**Homo sapiens PDCD5 Programmed cell death protein 5 (entries 1 to 261 of 1045)**

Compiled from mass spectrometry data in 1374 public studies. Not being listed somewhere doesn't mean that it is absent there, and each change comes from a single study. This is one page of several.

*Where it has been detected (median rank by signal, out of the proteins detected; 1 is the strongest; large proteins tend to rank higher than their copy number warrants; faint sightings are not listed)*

2-cell embryo [no. 23 of 6100 (1 study)]
germinal vesicle oocytes [no. 43 of 6000 (1 study)]
blastocyst [no. 120 of 5800 (1 study)]
HEK293 Flp-In cells [no. 140 of 8400 (1 study)]
Flp-In 293 cells [no. 140 of 7700 (1 study)]
H1299 cells [no. 150 of 7300 (3 studies, 110 to 1400)]
NBL-S cells [no. 130 of 3900 (1 study)]
T-REx-293 cells [no. 230 of 7100 (2 studies, 220 to 240)]
A1847 cells [no. 190 of 4400 (1 study)]
NLF cells [no. 170 of 3600 (1 study)]
HEK293T cells (Homo sapiens with Severe acute respiratory syndrome coronavirus 2) [no. 220 of 5200 (1 study)]
oocytes [no. 140 of 1900 (1 study)]
HEK293A cells [no. 220 of 4400 (1 study)]
QBI-293 cells [no. 300 of 7000 (1 study)]
MD55A3 cells [no. 320 of 7700 (1 study)]
OPM-2 cells [no. 350 of 8100 (1 study)]
VL-17A cells [no. 320 of 6100 (1 study)]
teratoma [no. 240 of 3400 (1 study)]
OCI cells [no. 230 of 2900 (1 study)]
SK-N-BE(2)-C cells [no. 300 of 4700 (1 study)]
SNU-387 cells [no. 370 of 6300 (2 studies, 360 to 380)]
Flp-In T-REx 293 cells [no. 440 of 8300 (1 study)]
HUVEC-CS cells [no. 390 of 5900 (1 study)]
HMEC-1 cells [no. 300 of 3300 (1 study)]
LP-1 cells [no. 480 of 8100 (1 study)]
dorsal subventricular zone [no. 150 of 770 (1 study)]
A549-ACE2 cells (Homo sapiens with Severe acute respiratory syndrome-related coronavirus) [no. 400 of 5700 (1 study)]
cholangiocytes [no. 460 of 7500 (1 study)]
colon cancer cells [no. 420 of 6100 (1 study)]
hESC-derived organoids [no. 460 of 7200 (1 study)]
T2 cells [no. 380 of 4700 (1 study)]
MDA-MB-415 cells [no. 350 of 4000 (1 study)]
prostate cancer cells [no. 470 of 7100 (3 studies, 400 to 3900)]
DAOY cells [no. 430 of 5900 (2 studies, 380 to 480)]
medial ganglionic eminence [no. 160 of 760 (1 study)]
telencephalic organoids [no. 440 of 5900 (1 study)]
NT2 cells [no. 460 of 6100 (2 studies, 170 to 750)]
HEK293 cells [no. 430 of 5300 (52 studies, middle half 260 to 590)]
iPSC-derived midbrain progenitor cells [no. 480 of 6700 (1 study)]
lymphoma cell lines [no. 570 of 9100 (1 study)]
brain organoids (Homo sapiens with Oropouche virus) [no. 440 of 5200 (1 study)]
UT-7 cells [no. 460 of 5900 (1 study)]
A549 cells (Homo sapiens with Simian adenovirus Y25 with Severe acute respiratory syndrome coronavirus 2) [no. 490 of 6400 (1 study)]
MDA-MB-436 cells [no. 250 of 1600 (1 study)]
lateral ganglionic eminence [no. 170 of 770 (1 study)]
BEAS-2B cells [no. 450 of 5100 (2 studies, 280 to 620)]
HEK293T cells [no. 440 of 4900 (47 studies, middle half 310 to 560)]
Huh7 xenograft tumor (Homo sapiens with Mus musculus) [no. 420 of 4400 (1 study)]
SUM159PT cells [no. 470 of 5600 (6 studies, 230 to 1200)]
QH cells [no. 370 of 3500 (1 study)]
LNCaP AI cells [no. 520 of 6700 (1 study)]
BE(2)-C cells [no. 470 of 5400 (2 studies, 210 to 740)]
COR-L24 cells [no. 600 of 8500 (1 study)]
SK-MEL-239 cells [no. 450 of 4700 (1 study)]
T-ALL cells [no. 460 of 4800 (2 studies, 100 to 820)]
U1 cells (Homo sapiens with Human immunodeficiency virus 1) [no. 540 of 6400 (1 study)]
Huh-7 Lunet cells [no. 350 of 2700 (1 study)]
OVCAR-3 cells [no. 580 of 7300 (3 studies, 260 to 3500)]
MEG-01 cells [no. 590 of 7300 (2 studies, 310 to 860)]
BeWo b30 cells [no. 440 of 4000 (1 study)]
PANC-1 and stellate cell co-culture [no. 330 of 2200 (1 study)]
Expi293F cells [no. 410 of 3400 (1 study)]
HAP1 cells [no. 600 of 7100 (11 studies, middle half 450 to 1100)]
H1688 cells [no. 330 of 2200 (1 study)]
BLM cells [no. 630 of 7700 (1 study)]
JHOC-5 cells [no. 590 of 6900 (2 studies, 510 to 680)]
mobilized peripheral blood CD34+ cells [no. 650 of 8300 (1 study)]
AMO-1 cells [no. 450 of 3900 (2 studies, 370 to 530)]
H1792 cells [no. 390 of 2900 (1 study)]
A549-ACE2 cells (Homo sapiens with Severe acute respiratory syndrome coronavirus 2) [no. 550 of 5700 (3 studies, 440 to 2800)]
cerebellar white matter [no. 220 of 890 (1 study)]
iPSC-derived dopaminergic neurons [no. 700 of 8800 (1 study)]
A2780 cells [no. 580 of 6100 (4 studies, 530 to 1100)]
Panc-1 cells [no. 570 of 5600 (8 studies, middle half 320 to 600)]
skin organoid epidermis [no. 640 of 7100 (1 study)]
double-positive cells [no. 580 of 5800 (1 study)]
A549-ACE2 cells [no. 580 of 5700 (3 studies, 390 to 3100)]
PSN1 cells [no. 730 of 8900 (1 study)]
motor cortex [no. 430 of 3000 (1 study)]
U-87 MG cells [no. 670 of 7400 (3 studies, 280 to 1100)]
IMR-90 cells [no. 680 of 7500 (1 study)]
striatum [no. 230 of 840 (1 study)]
prostate cancer organoids [no. 670 of 7100 (1 study)]
neurons [no. 600 of 5800 (1 study)]
RD cells [no. 700 of 7700 (2 studies, 680 to 720)]
H4 cells [no. 570 of 5100 (1 study)]
SiHa cells (Homo sapiens with Human papillomavirus type 16) [no. 500 of 3900 (1 study)]
Ewing sarcoma cells [no. 690 of 7300 (1 study)]
AGS cells [no. 580 of 5300 (3 studies, 560 to 790)]
Merkel cell carcinoma xenograft tumor (Homo sapiens with Mus musculus) [no. 840 of 11000 (1 study)]
C1R cells [no. 380 of 2200 (1 study)]
melanoma tumor [no. 430 of 2700 (1 study)]
endothelial colony forming cells [no. 750 of 8300 (1 study)]
spinal cord [no. 240 of 820 (1 study)]
IMR-32 cells [no. 470 of 3200 (1 study)]
HCC1937 cells [no. 530 of 4100 (1 study)]
LM3 cells [no. 610 of 5300 (1 study)]
HGEK-16 gingival keratinocytes (Homo sapiens with Aggregatibacter actinomycetemcomitans) [no. 490 of 3300 (1 study)]
LN-18 cells [no. 410 of 2300 (1 study)]
HGEK-16 gingival keratinocytes (Homo sapiens with Aggregatibacter aphrophilus with Aggregatibacter actinomycetemcomitans) [no. 490 of 3300 (1 study)]
H226 cells [no. 480 of 3100 (1 study)]
U937 cells [no. 630 of 5400 (6 studies, 530 to 1100)]
OVSAHO cells [no. 610 of 5000 (1 study)]
Kasumi-1 cells [no. 580 of 4500 (3 studies, 450 to 910)]
HGEK-16 gingival keratinocytes (Homo sapiens with Aggregatibacter aphrophilus) [no. 500 of 3300 (1 study)]
keratinocytes [no. 560 of 4100 (4 studies, 510 to 2400)]
SK-BR-3 cells [no. 650 of 5600 (3 studies, 240 to 930)]
Jurkat cells [no. 660 of 5600 (19 studies, middle half 460 to 940)]
HK-2 cells (Homo sapiens with Severe acute respiratory syndrome coronavirus 2) [no. 580 of 4300 (1 study)]
leukemic stem/progenitor cells [no. 780 of 7800 (1 study)]
iPSC-derived midbrain dopaminergic neurons [no. 740 of 6800 (2 studies, 670 to 800)]
A549 cells [no. 710 of 6200 (30 studies, middle half 480 to 1000)]
PeTa cells [no. 550 of 3700 (1 study)]
SET-2 cells [no. 700 of 5900 (1 study)]
H9 embryonic stem cells [no. 610 of 4600 (1 study)]
RMG-1 cells [no. 460 of 2500 (1 study)]
brain endothelial cells [no. 840 of 8500 (1 study)]
MV4-11 cells [no. 730 of 6300 (6 studies, 280 to 830)]
inner foreskin [no. 220 of 580 (1 study)]
HCT-15 cells [no. 710 of 5900 (2 studies, 92 to 1300)]
OV81.2 cells [no. 780 of 7200 (1 study)]
MFM223 and MDA-MB-231 cells [no. 770 of 6900 (1 study)]
HMy2.C1R cells [no. 820 of 7700 (1 study)]
subplate [no. 270 of 830 (1 study)]
hTERT RPE-1 cells [no. 790 of 7100 (3 studies, 660 to 2400)]
outer foreskin [no. 230 of 600 (1 study)]
Ramos cells [no. 630 of 4500 (5 studies, 360 to 830)]
stem cell-derived cerebral organoids [no. 710 of 5600 (1 study)]
lung endothelial cells [no. 880 of 8500 (1 study)]
B-ALL cells [no. 410 of 1800 (1 study)]
EOL-1 cells [no. 740 of 5900 (1 study)]
SeAx cells [no. 580 of 3500 (1 study)]
KG-1a cells [no. 760 of 6000 (1 study)]
HGEK-16 gingival keratinocytes [no. 550 of 3100 (1 study)]
kidney endothelial cells [no. 910 of 8500 (1 study)]
myotubes [no. 500 of 2500 (3 studies, 370 to 1200)]
OVCAR-8 cells [no. 770 of 6000 (3 studies, 470 to 2000)]
SaOS-2 cells [no. 830 of 7000 (1 study)]
WaGa cells (Homo sapiens with Merkel cell polyomavirus) [no. 640 of 4200 (1 study)]
SK-N-SH cells (Homo sapiens with Severe acute respiratory syndrome coronavirus 2) [no. 680 of 4600 (1 study)]
AC16 cells (Homo sapiens with Severe acute respiratory syndrome coronavirus 2) [no. 660 of 4400 (1 study)]
osteosarcoma cells [no. 840 of 7100 (1 study)]
NT2-D1 cells [no. 700 of 4800 (1 study)]
NCI-H1650 cells [no. 580 of 3300 (1 study)]
N/TERT keratinocytes [no. 690 of 4700 (1 study)]
diffuse intrinsic pontine glioma cells [no. 520 of 2600 (1 study)]
K562 cells [no. 790 of 5900 (23 studies, middle half 400 to 1100)]
H460 cells [no. 710 of 4800 (2 studies, 680 to 750)]
umbilical vein endothelial cells [no. 660 of 4100 (6 studies, 390 to 1200)]
SU-DIPGXIII cells [no. 530 of 2600 (1 study)]
RS4;11 cells [no. 800 of 5800 (1 study)]
NCM460 cells [no. 390 of 1300 (1 study)]
ALL-SIL cells [no. 610 of 3300 (1 study)]
pancreatic cancer cells [no. 850 of 6300 (3 studies, 620 to 2600)]
SK-MEL-147 cells [no. 960 of 8000 (1 study)]
HEL92.1.7 cells [no. 820 of 5800 (1 study)]
RCC4 cells [no. 860 of 6300 (1 study)]
SW620 cells [no. 870 of 6500 (5 studies, 760 to 1400)]
SK-N-BE(2) cells [no. 870 of 6600 (2 studies, 340 to 1400)]
BT40 cells [no. 740 of 4600 (1 study)]
NCI-H660 cells [no. 1100 of 9500 (1 study)]
liver endothelial cells [no. 1000 of 8400 (1 study)]
HT-29 cells [no. 930 of 7100 (6 studies, 670 to 1800)]
HPB-ALL cells [no. 630 of 3200 (1 study)]
HUVEC [no. 890 of 6500 (5 studies, 550 to 1600)]
WM239A cells [no. 940 of 7200 (1 study)]
OKF6/TERT1 cells [no. 710 of 4100 (1 study)]
iPSC-derived myoblasts [no. 840 of 5700 (1 study)]
PLB-985 cells [no. 850 of 5900 (1 study)]
SW480 cells [no. 890 of 6500 (9 studies, middle half 640 to 1100)]
iPSC-derived cardiomyocyte differentiation culture [no. 730 of 4400 (1 study)]
MDA-MB-231-LM2 cells [no. 840 of 5600 (1 study)]
NCI-H1975 cells [no. 1000 of 7900 (1 study)]
PL-21 cells [no. 850 of 5700 (1 study)]
MM.1S cells [no. 850 of 5600 (8 studies, middle half 520 to 1100)]
RPMI-8226 cells [no. 790 of 4900 (3 studies, 630 to 1300)]
A549 cells (Homo sapiens with Severe acute respiratory syndrome coronavirus 2) [no. 730 of 4100 (4 studies, 420 to 800)]
UM-UC-3 cells [no. 820 of 5200 (1 study)]
luminal progenitor cells [no. 880 of 5800 (1 study)]
iPSC-derived macrophages [no. 970 of 7200 (2 studies, 790 to 1200)]
cardiac endothelial cells [no. 1100 of 8400 (1 study)]
aortic endothelial cells [no. 900 of 6100 (2 studies, 740 to 1100)]
HBEC3-KT cells [no. 780 of 4600 (1 study)]
BJ-5ta cells [no. 920 of 6400 (1 study)]
T cells [no. 700 of 3700 (5 studies, 370 to 1400)]
frontal lobe [no. 630 of 3000 (1 study)]
TT cells [no. 1000 of 8100 (1 study)]
SKOV3-IP1 cells [no. 920 of 6300 (1 study)]
tumor pericytes [no. 860 of 5600 (1 study)]
C-33 A cells [no. 430 of 1400 (1 study)]
SUP-T1 cells [no. 600 of 2700 (2 studies, 590 to 620)]
22Rv1 cells [no. 830 of 5100 (9 studies, middle half 560 to 1100)]
SiHa cells [no. 440 of 1400 (1 study)]
EBC-1 cells [no. 830 of 5000 (2 studies, 640 to 1000)]
neural progenitor cells [no. 890 of 5700 (5 studies, 480 to 1100)]
SNU-C5 cells [no. 1100 of 8000 (1 study)]
neuroblastoma cells [no. 470 of 1600 (3 studies, 330 to 2400)]
low-grade serous ovarian carcinoma cell lines [no. 870 of 5500 (1 study)]
blood outgrowth endothelial cells [no. 1100 of 8300 (1 study)]
KMS-34 cells [no. 810 of 4700 (1 study)]
SNU-C5 cells (Homo sapiens with Escherichia coli) [no. 1100 of 9100 (1 study)]
BT-474 cells [no. 930 of 6100 (3 studies, 810 to 1700)]
MIA PaCa-2 cells [no. 860 of 5100 (13 studies, middle half 500 to 1000)]
P12-ICHIKAWA cells [no. 690 of 3300 (1 study)]
293T cells [no. 890 of 5400 (2 studies, 600 to 1200)]
HepG2 cells [no. 930 of 5800 (21 studies, middle half 680 to 1600)]
HPDE cells [no. 620 of 2500 (1 study)]
CD4+CCR6+ T cells [no. 860 of 5000 (1 study)]
MKL-1 cells (Homo sapiens with Merkel cell polyomavirus) [no. 770 of 3900 (1 study)]
A549 cells (Homo sapiens with Influenza A virus) [no. 1000 of 7100 (4 studies, 410 to 1700)]
SEM cells [no. 1100 of 8100 (1 study)]
HPNE cells [no. 860 of 4900 (1 study)]
VCaP cells [no. 970 of 6300 (2 studies, 490 to 1500)]
NCI-H23 cells [no. 910 of 5400 (2 studies, 590 to 1200)]
OE19 cells [no. 700 of 3200 (1 study)]
SD-1 cells [no. 940 of 5700 (1 study)]
NALM-6 cells [no. 1100 of 8100 (1 study)]
Caco-2 cells [no. 830 of 4500 (7 studies, 400 to 1600)]
gingival fibroblasts (Homo sapiens with Human alphaherpesvirus 1) [no. 890 of 5200 (1 study)]
articular chondrocytes [no. 1100 of 7200 (1 study)]
neural stem cells [no. 1100 of 8400 (2 studies, 1100 to 1200)]
stem cell-derived islets [no. 860 of 4700 (1 study)]
OCI-AML2 cells [no. 910 of 5200 (2 studies, 800 to 1000)]
iPSC-derived retinal pigment epithelium [no. 1100 of 7600 (1 study)]
SIG-M5 cells [no. 960 of 5800 (1 study)]
NB1 cells [no. 1200 of 8300 (2 studies, 620 to 1700)]
lung microvascular endothelial cells [no. 860 of 4600 (1 study)]
regulatory T cells [no. 710 of 3100 (1 study)]
dermal lymphatic endothelial cells [no. 860 of 4600 (1 study)]
fibroblasts (Homo sapiens with human cytomegalovirus) [no. 1000 of 6600 (1 study)]
coronary artery endothelial cells [no. 800 of 3900 (4 studies, 500 to 940)]
induced pluripotent stem cells [no. 1000 of 6700 (19 studies, middle half 740 to 1800)]
KG-1 cells [no. 1000 of 6000 (1 study)]
OMM2.5 cells [no. 740 of 3400 (1 study)]
MOLT-4 cells [no. 960 of 5600 (2 studies, 680 to 1200)]
oral squamous cell carcinoma [no. 870 of 4600 (1 study)]
HL-60 cells [no. 880 of 4600 (6 studies, 390 to 2000)]
duodenum [no. 440 of 1200 (1 study)]
TEX cells [no. 1100 of 6800 (1 study)]
OCI-AML5 cells [no. 1000 of 5900 (1 study)]
U251 cells [no. 960 of 5400 (3 studies, 580 to 1300)]
MDA-MB-231 cells [no. 860 of 4300 (38 studies, middle half 550 to 1000)]
A431 cells [no. 1000 of 6200 (4 studies, 290 to 1800)]
pericytes (Homo sapiens with Human immunodeficiency virus 1 with Severe acute respiratory syndrome coronavirus 2) [no. 1100 of 6500 (1 study)]
SH-SY5Y cells [no. 1100 of 7100 (15 studies, middle half 730 to 1400)]
LOUCY cells [no. 800 of 3600 (1 study)]
CD4+ T cells [no. 950 of 5200 (4 studies, 840 to 2900)]
LNCaP-abl cells [no. 570 of 1900 (1 study)]
cortical neurons [no. 620 of 2200 (1 study)]
293T cells (Homo sapiens with Severe acute respiratory syndrome coronavirus 2) [no. 1200 of 7600 (1 study)]
HK-2 cells [no. 910 of 4600 (2 studies, 570 to 1200)]
MOLT-16 cells [no. 780 of 3400 (1 study)]
ECRF24 cells [no. 780 of 3300 (1 study)]
SNU-423 cells [no. 1100 of 6600 (1 study)]
jejunal enteroids [no. 1100 of 6700 (1 study)]
H1975 cells [no. 750 of 3000 (1 study)]
Caki-1 cells [no. 650 of 2200 (3 studies, 370 to 730)]
SKM-1 cells [no. 1100 of 6000 (1 study)]
786-O cells [no. 600 of 1900 (2 studies, 460 to 740)]
MM6 cells [no. 1100 of 5900 (1 study)]
pluripotent stem cells [no. 1000 of 5600 (1 study)]